# 14 kDa proline-rich protein DC2.15 (VIT_02s0154g00320) in Vitis vinifera

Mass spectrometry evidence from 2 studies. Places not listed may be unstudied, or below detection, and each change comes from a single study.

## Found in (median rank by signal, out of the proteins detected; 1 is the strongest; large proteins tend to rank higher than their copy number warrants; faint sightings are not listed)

leaf petiole (Vitis vinifera with Grapevine red blotch virus): rank 2000 of 4000 (1 study)
leaf petiole: rank 2300 of 3900 (1 study)

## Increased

post-veraison vs pre-veraison [berry mesocarp of Niagara Rosada grapevine]: 1.6× (n=3)